**Rattus norvegicus Zinc finger CCCH type containing 3 (Zc3h3)**

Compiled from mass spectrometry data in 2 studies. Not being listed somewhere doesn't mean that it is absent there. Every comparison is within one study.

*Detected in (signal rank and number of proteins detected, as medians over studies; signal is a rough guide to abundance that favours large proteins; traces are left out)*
- INS-1E cells  no. 6500 of 10000 (1 study)

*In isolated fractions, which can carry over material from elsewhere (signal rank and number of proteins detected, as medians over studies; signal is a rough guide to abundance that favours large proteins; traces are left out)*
- INS-1E cells, nucleus  no. 2500 of 9300 (1 study)

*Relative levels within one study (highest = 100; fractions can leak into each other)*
- fractions of INS-1E cells: nucleus 100, whole 14, membranes 8, cytoplasm 7

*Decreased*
- 3 days of differentiation vs undifferentiated myoblasts, in membrane-enriched fraction of rat L6 myoblast cell line differentiated into myotubes: 1.8x (n=3)
- 7-day myotubes vs undifferentiated myoblasts, in membrane-enriched fraction of rat L6 myoblast cell line differentiated into myotubes: 1.8x (n=3)

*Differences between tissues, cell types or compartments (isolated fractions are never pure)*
- nucleus vs total lysate, in Rattus norvegicus INS-1E cells: 7x higher (n=3)